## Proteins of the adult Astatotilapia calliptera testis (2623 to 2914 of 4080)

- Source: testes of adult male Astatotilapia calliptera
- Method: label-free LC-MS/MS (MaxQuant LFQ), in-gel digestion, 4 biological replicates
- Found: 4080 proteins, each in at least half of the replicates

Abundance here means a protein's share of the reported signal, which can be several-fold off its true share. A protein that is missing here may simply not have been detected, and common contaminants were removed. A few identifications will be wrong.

Rank	Gene or accession	Name	Amount (ppm)	Seen in
2623	tradd	TNFRSF1A associated via death d	27	4/4
2624	rplp2	60S acidic ribosomal protein P2-	27	4/4
2625	nmnat1	nicotinamide nucleotide aden	27	3/4
2626	neu1	sialidase-1-like	27	4/4
2627	rhogb	rho-related GTP-binding prote	27	4/4
2628	dguok	deoxycytidine kinase-like	27	4/4
2629	cav2	caveolin 2	27	4/4
2630	fah	fumarylacetoacetate hydrolase	27	4/4
2631	slkb	STE20-like kinase b	27	4/4
2632	pigt	phosphatidylinositol glycan an	27	4/4
2633	pdpk1b	3-phosphoinositide dependent p	27	4/4
2634	vcana	versican a	27	4/4
2635	MME	membrane metalloendopeptidase	27	4/4
2636	xpnpep2	X-prolyl aminopeptidase 2	27	4/4
2637	exoc2	exocyst complex component 2	27	4/4
2638	rfc5	replication factor C subunit 5	27	3/4
2639	SAT2	diamine acetyltransferase 2-lik	27	3/4
2640	kpna3	karyopherin subunit alpha 3	27	3/4
2641	hnmt	histamine N-methyltransferase-l	27	4/4
2642	zgc:153031	dihydrofolate reductase-l	27	3/4
2643	tmem33	transmembrane protein 33	27	4/4
2644	ENSACLP00000038006.1	pyrroline-5-carboxylate reductase 1, mitochondria	27	4/4
2645	fam234a	family with sequence similari	27	4/4
2646	c7b	complement component C7-like	26	4/4
2647	babam2	BRISC and BRCA1 A complex mem	26	4/4
2648	ENSACLP00000006116.1	ADP-ribosylation factor 1-like	26	4/4
2649	mprip	myosin phosphatase Rho-interac	26	4/4
2650	eif5b	eukaryotic translation initiat	26	4/4
2651	arpin	actin related protein 2/3 comple	26	4/4
2652	acp6	acid phosphatase 6, lysophospha	26	4/4
2653	si:ch211-114c17.1	pre-mRNA-processin	26	4/4
2654	tmem41b	transmembrane protein 41B-li	26	4/4
2655	zgc:77056	KIAA1143 ortholog	26	4/4
2656	ENSACLP00000004768.1	acyl-coenzyme A thioesterase 5-like	26	4/4
2657	dtd1	D-aminoacyl-tRNA deacylase 1	26	4/4
2658	ENSACLP00000015741.1	serine/threonine-protein phosphatase 2A 55 kDa r	26	4/4
2659	sepsecs	Sep (O-phosphoserine) tRNA:Se	26	4/4
2660	safb	scaffold attachment factor B	26	4/4
2661	rras	ras-related protein R-Ras-like	26	4/4
2662	cars1	cysteinyl-tRNA synthetase 1	26	3/4
2663	ENSACLP00000022077.1	complement factor properdin	26	4/4
2664	pgam5	PGAM family member 5, mitochondr	26	4/4
2665	CRIP1	cysteine rich protein 1	26	3/4
2666	dpt	dermatopontin	26	3/4
2667	elp5	elongator acetyltransferase comp	26	4/4
2668	si:ch211-69g19.2	cell division cycle	26	4/4
2669	manba	mannosidase, beta A, lysosomal	26	4/4
2670	lamb2l	laminin subunit beta-2-like	26	4/4
2671	ENSACLP00000002306.1	protein kinase cAMP-activated catalytic subunit	26	2/4
2672	ENSACLP00000008605.1	nucleoredoxin	26	4/4
2673	ENSACLP00000015663.1	bifunctional protein GlmU-like	26	4/4
2674	cep112	centrosomal protein 112	26	4/4
2675	fuom	fucose mutarotase	26	4/4
2676	ENSACLP00000005770.1	dehydrogenase/reductase SDR family member 11-lik	26	4/4
2677	hacd3	3-hydroxyacyl-CoA dehydratase	26	4/4
2678	si:dkey-167k11.5	coiled-coil domain c	26	4/4
2679	polr2gl	RNA polymerase II subunit G	26	4/4
2680	pi4kb	phosphatidylinositol 4-kinase	26	4/4
2681	rbm4.1	RNA-binding protein 4.1-like	26	4/4
2682	parga	poly(ADP-ribose) glycohydrolas	26	4/4
2683	gmds	GDP-mannose 4,6-dehydratase	26	3/4
2684	ENSACLP00000006360.1	lectin-like	26	3/4
2685	si:ch211-160o17.2	inositol polyphosp	26	4/4
2686	smpdl3a	sphingomyelin phosphodieste	26	4/4
2687	star	steroidogenic acute regulatory	26	3/4
2688	ENSACLP00000016853.1		26	4/4
2689	ENSACLP00000038498.1		26	3/4
2690	scly	selenocysteine lyase	25	4/4
2691	pam16	mitochondrial import inner memb	25	4/4
2692	usp39	ubiquitin specific peptidase 3	25	4/4
2693	hmgcs1	hydroxymethylglutaryl-CoA synth	25	4/4
2694	si:ch211-161h7.8	thiosulfate:glutath	25	4/4
2695	hat1	histone acetyltransferase 1	25	4/4
2696	ralgapa1	Ral GTPase activating prote	25	4/4
2697	itgb5	integrin subunit beta 5	25	3/4
2698	ENSACLP00000027227.1	serine/threonine-protein phosphatase 6 catalytic s	25	4/4
2699	ENSACLP00000002938.1		25	3/4
2700	ENSACLP00000031599.1	cAMP responsive element binding protein 1	25	4/4
2701	pdk1	pyruvate dehydrogenase kinase	25	4/4
2702	rfx2	regulatory factor X2	25	4/4
2703	ENSACLP00000006329.1	phospholipid scramblase 1-like	25	4/4
2704	ENSACLP00000013596.1	CDGSH iron sulfur domain 3	25	4/4
2705	catip	ciliogenesis associated TTC17	25	4/4
2706	unga	uracil DNA glycosylase	25	3/4
2707	ppp1cbl	serine/threonine-protein phosph	25	3/4
2708	PLCB4	phospholipase C beta 4	25	4/4
2709	ENSACLP00000025151.1	caspase-1-A-like	25	4/4
2710	ENSACLP00000001464.1	cilia and flagella associated protein 44	25	4/4
2711	psen1	presenilin-1-like	25	4/4
2712	ENSACLP00000037494.1		25	4/4
2713	l3hypdh	trans-L-3-hydroxyproline dehyd	25	4/4
2714	ak7a	adenylate kinase 7-like	25	4/4
2715	si:ch73-199g24.2	FKBP prolyl isomeras	25	4/4
2716	nudt9	nudix hydrolase 9	25	3/4
2717	VAMP3	vesicle associated membrane pr	25	4/4
2718	spag8	sperm-associated antigen 8-lik	25	4/4
2719	ENSACLP00000016899.1	uncharacterized LOC113014344	25	4/4
2720	ENSACLP00000006929.1	nascent polypeptide-associated complex subunit a	25	4/4
2721	ENSACLP00000007512.1		25	4/4
2722	nmnat3	nicotinamide nucleotide aden	25	4/4
2723	cpsf6	cleavage and polyadenylation s	25	4/4
2724	mettl1	methyltransferase like 1	25	4/4
2725	PURA	purine-rich element binding pr	25	4/4
2726	tp53rk	TP53 regulating kinase	25	4/4
2727	atp5pf	ATP synthase peripheral stalk	25	3/4
2728	alyref	THO complex subunit 4-like	25	4/4
2729	cluap1	clusterin associated protein	25	4/4
2730	ATAD3A	ATPase family AAA domain conta	25	4/4
2731	vcpip1	valosin containing protein (p97	25	3/4
2732	actn1	actinin alpha 1	25	3/4
2733	pcid2	PCI domain containing 2	25	4/4
2734	ENSACLP00000019515.1	cytosolic 5-nucleotidase 1B-like	25	4/4
2735	oxr1b	oxidation resistance 1	25	4/4
2736	ankrd13d	ankyrin repeat domain 13D	25	4/4
2737	ENSACLP00000004022.1	ras-related protein Rab-5C	25	3/4
2738	moxd1l	monooxygenase, DBH-like 1, like	25	3/4
2739	uqcc2	ubiquinol-cytochrome-c reductas	25	4/4
2740	si:dkey-40g16.6	L-amino-acid oxidase	25	3/4
2741	htatip2	HIV-1 Tat interactive protein	25	4/4
2742	uros	uroporphyrinogen III synthase	25	3/4
2743	fabp6	fatty acid binding protein 6	25	3/4
2744	bnip2	BCL2 interacting protein 2	25	4/4
2745	pudp	pseudouridine 5-phosphatase	25	4/4
2746	nt5c2a	cytosolic purine 5-nucleotid	25	4/4
2747	lamtor2	late endosomal/lysosomal ada	24	4/4
2748	lcat	lecithin-cholesterol acyltransfer	24	4/4
2749	gpaa1	glycosylphosphatidylinositol a	24	4/4
2750	gclc	glutamate-cysteine ligase catal	24	4/4
2751	amdhd2	amidohydrolase domain containin	24	3/4
2752	ENSACLP00000005486.1	protein SSUH2 homolog	24	4/4
2753	rpap2	RNA polymerase II associated	24	4/4
2754	snrpc	small nuclear ribonucleoprotein p	24	4/4
2755	ENSACLP00000004930.1		24	4/4
2756	ENSACLP00000005276.1	chromobox 1	24	2/4
2757	dnajb6b	DnaJ heat shock protein famil	24	4/4
2758	ube2ka	ubiquitin-conjugating enzyme E	24	4/4
2759	ENSACLP00000035896.1		24	3/4
2760	ENSACLP00000004632.1	ubiquitin-conjugating enzyme E2 R1-like	24	4/4
2761	agrn	agrin	24	4/4
2762	ndc80	NDC80 kinetochore complex comp	24	4/4
2763	UBR1	ubiquitin protein ligase E3 com	24	4/4
2764	lgalslb	lectin, galactoside-binding	24	4/4
2765	rab5ab	ras-related protein Rab-5A-l	24	4/4
2766	col6a2	collagen alpha-2(VI) chain-l	24	3/4
2767	acbd7	acyl-CoA-binding protein homol	24	4/4
2768	ppp1r2	protein phosphatase 1 regulat	24	3/4
2769	mtmr3	myotubularin related protein 3	24	4/4
2770	exosc6	exosome component 6	24	4/4
2771	ENSACLP00000018272.1	thioredoxin-like	24	3/4
2772	samm50	sorting and assembly machinery	24	4/4
2773	DSG2	desmoglein-2-like	24	4/4
2774	stambpb	STAM binding protein	24	4/4
2775	ENSACLP00000018321.1		24	3/4
2776	mlst8	MTOR associated protein, LST8 h	24	4/4
2777	pla2g15	phospholipase A2, group XV	24	4/4
2778	hbs1l	HBS1 like translational GTPase	24	3/4
2779	trappc11	trafficking protein particle co	24	4/4
2780	ebp	EBP cholestenol delta-isomerase	24	4/4
2781	rab18a	ras-related protein Rab-18	24	4/4
2782	timm50	translocase of inner mitochond	24	4/4
2783	mob3a	MOB kinase activator 3A	24	4/4
2784	sdr16c5a	short chain dehydrogenase/	24	4/4
2785	vps18	VPS18 core subunit of CORVET an	24	4/4
2786	lsm14aa	protein LSM14 homolog A-like	24	4/4
2787	tprb	translocated promoter region b,	24	4/4
2788	camkk1a	calcium/calmodulin dependent p	24	4/4
2789	unc45a	unc-45 myosin chaperone A	24	4/4
2790	armh3	armadillo like helical domain co	24	4/4
2791	vti1a	vesicle transport through inter	24	3/4
2792	ndor1	NADPH dependent diflavin oxido	23	4/4
2793	polr2a	RNA polymerase II subunit A	23	3/4
2794	ENSACLP00000013993.1		23	4/4
2795	si:ch1073-416d2.3	protein Z-depende	23	4/4
2796	C8A	complement C8 alpha chain	23	4/4
2797	rp2	RP2 activator of ARL3 GTPase	23	4/4
2798	ppil6	peptidylprolyl isomerase like	23	4/4
2799	gosr1	golgi SNAP receptor complex me	23	4/4
2800	itga2.2	integrin, alpha 2 (CD49B, a	23	4/4
2801	entpd1	ectonucleoside triphosphate d	23	3/4
2802	zgc:158689	brain-specific angiogenes	23	3/4
2803	msrb1b	meiosis specific with OB-fold	23	4/4
2804	cd81b	CD81 antigen-like	23	3/4
2805	poglut3	protein O-glucosyltransferase 3	23	4/4
2806	ENSACLP00000030038.1		23	4/4
2807	si:ch211-285f17.1		23	4/4
2808	sigmar1	sigma non-opioid intracellul	23	4/4
2809	clasp2	cytoplasmic linker associated	23	3/4
2810	sdf2	stromal cell derived factor 2	23	4/4
2811	mpc1	mitochondrial pyruvate carrier 1	23	4/4
2812	apoa4a	apolipoprotein A-I-like	23	4/4
2813	sorbs1	sorbin and SH3 domain containin	23	3/4
2814	rbm47	RNA binding motif protein 47	23	3/4
2815	wipf2b	WAS/WASL interacting protein fami	23	4/4
2816	col12a1a	collagen, type XII, alpha 1a	23	4/4
2817	UBE2K	ubiquitin-conjugating enzyme E2	23	4/4
2818	ahsa1b	activator of 90 kDa heat shock	23	3/4
2819	ENSACLP00000005722.1	pituitary tumor-transforming gene 1 protein-intera	23	4/4
2820	cenps	retinoid-binding protein 7-like	23	4/4
2821	mboat7	membrane bound O-acyltransfe	23	4/4
2822	ENSACLP00000021079.1		23	2/4
2823	cnpy1	protein canopy-1-like	23	4/4
2824	ENSACLP00000039250.1	ubiquitin-conjugating enzyme E2 variant 1	23	4/4
2825	ENSACLP00000016351.1		23	4/4
2826	zc3h14	zinc finger CCCH-type containin	23	4/4
2827	si:dkey-12e7.4	C-factor-like	22	4/4
2828	sec63	SEC63 homolog, protein transloc	22	3/4
2829	pigk	phosphatidylinositol glycan anch	22	4/4
2830	nceh1a	neutral cholesterol ester hy	22	3/4
2831	ENSACLP00000007834.1	tissue factor-like	22	4/4
2832	qsox1	sulfhydryl oxidase 1-like	22	3/4
2833	irak1	interleukin 1 receptor associate	22	3/4
2834	r3hcc1l	R3H domain and coiled-coil co	22	4/4
2835	nelfb	negative elongation factor compl	22	4/4
2836	ENSACLP00000009000.1	NADH:ubiquinone oxidoreductase subunit V3	22	4/4
2837	chm	rab proteins geranylgeranyltrans	22	4/4
2838	tprkb	TP53RK binding protein	22	4/4
2839	atp2a3	ATPase sarcoplasmic/endoplasmic	22	2/4
2840	ormdl2	ORM1-like protein 2	22	4/4
2841	gnb1a	guanine nucleotide-binding pr	22	3/4
2842	ctcf	CCCTC-binding factor (zinc finge	22	4/4
2843	trappc4	trafficking protein particl	22	4/4
2844	paip1	poly(A) binding protein inter	22	4/4
2845	rogdi	rogdi atypical leucine zipper	22	4/4
2846	crip2	cysteine-rich protein 2-like	22	4/4
2847	ENSACLP00000004086.1	nectin-3-like protein	22	4/4
2848	TP53I3	tumor protein p53 inducible	22	4/4
2849	mycbp	MYC binding protein	22	4/4
2850	prrc2a	proline-rich coiled-coil 2A	22	4/4
2851	ENSACLP00000011856.1	ras-related C3 botulinum toxin substrate 2	22	3/4
2852	ENSACLP00000006459.1	tryptase-2-like	22	2/4
2853	ift80	intraflagellar transport 80 h	22	4/4
2854	HOOK3	hook microtubule tethering pro	22	4/4
2855	nop58	NOP58 ribonucleoprotein homolo	22	3/4
2856	wdr26b	WD repeat domain 26b	22	4/4
2857	AGO3	protein argonaute-3	22	4/4
2858	txndc9	thioredoxin domain containing	22	4/4
2859	fam172a	family with sequence simila	22	3/4
2860	vkorc1l1	vitamin K epoxide reductase	22	3/4
2861	TATDN3	TatD DNase domain containing	22	4/4
2862	ENSACLP00000027627.1		22	4/4
2863	MICOS10-NBL1	MICOS complex subunit M	22	4/4
2864	ralba	ras-related protein Ral-B	22	4/4
2865	baxa	BCL2 associated X, apoptosis regu	22	4/4
2866	cyp11c1	cytochrome P450, family 11,	22	4/4
2867	coq6	coenzyme Q6, monooxygenase	22	4/4
2868	atg4b	autophagy related 4B cysteine	22	4/4
2869	SYPL2	synaptophysin-like protein 1	21	4/4
2870	ggh	gamma-glutamyl hydrolase-like	21	4/4
2871	fkbp4	FKBP prolyl isomerase 4	21	4/4
2872	exosc9	exosome component 9	21	4/4
2873	ppp1r12a	protein phosphatase 1, reg	21	3/4
2874	ptp4a2b	protein tyrosine phosphatase	21	4/4
2875	msh2	mutS homolog 2 (E. coli)	21	4/4
2876	mcee	methylmalonyl-CoA epimerase	21	4/4
2877	coa3a	cytochrome c oxidase assembly fa	21	4/4
2878	lrp1ab	low density lipoprotein rece	21	4/4
2879	thap4	THAP domain containing 4	21	2/4
2880	SCYL2	SCY1 like pseudokinase 2	21	4/4
2881	ppil1	peptidylprolyl isomerase like	21	4/4
2882	tspan7	tetraspanin 6	21	4/4
2883	palm2akap2	palm2 and akap2 fusion	21	4/4
2884	tbk1	TANK binding kinase 1	21	4/4
2885	hao2	hydroxyacid oxidase 2	21	4/4
2886	snrnp40	small nuclear ribonucleoprot	21	4/4
2887	ifih1	interferon induced with helica	21	4/4
2888	uba52	ubiquitin A-52 residue ribosom	21	4/4
2889	rfc2	replication factor C subunit 2	21	4/4
2890	ENSACLP00000014441.1	40S ribosomal protein S27	21	4/4
2891	RPS6KA1	ribosomal protein S6 kinase	21	4/4
2892	ENSACLP00000017070.1		21	4/4
2893	tfam	transcription factor A, mitocho	21	4/4
2894	rplp2l	ribosomal protein, large P2,	21	3/4
2895	lrba	LPS-responsive vesicle traffick	21	4/4
2896	ptp4a2a	protein tyrosine phosphatase t	21	3/4
2897	ENSACLP00000003425.1	nucleolysin TIA-1-like	21	4/4
2898	tmem231	transmembrane protein 231	21	4/4
2899	brcc3	BRCA1/BRCA2-containing complex	21	4/4
2900	hacd2	3-hydroxyacyl-CoA dehydratase 2	21	4/4
2901	snrpa	small nuclear ribonucleoprote	21	4/4
2902	SLC25A1	tricarboxylate transport pro	21	4/4
2903	itga5	integrin alpha-5-like	21	4/4
2904	aadat	aminoadipate aminotransferase	21	3/4
2905	dhx36	DEAH-box helicase 36	21	4/4
2906	abcf2b	ATP binding cassette subfamily	21	3/4
2907	ptpn2a	protein tyrosine phosphatase no	21	3/4
2908	tmem35	transmembrane protein 35A	21	3/4
2909	adprhl2	ADP-ribosylhydrolase like 2	21	4/4
2910	dcaf11	DDB1 and CUL4 associated facto	21	4/4
2911	strada	STE20 related adaptor alpha	21	4/4
2912	rheb	Ras homolog, mTORC1 binding	21	3/4
2913	ncbp2	nuclear cap binding protein s	21	4/4
2914	spc24	SPC24 component of NDC80 kinet	21	3/4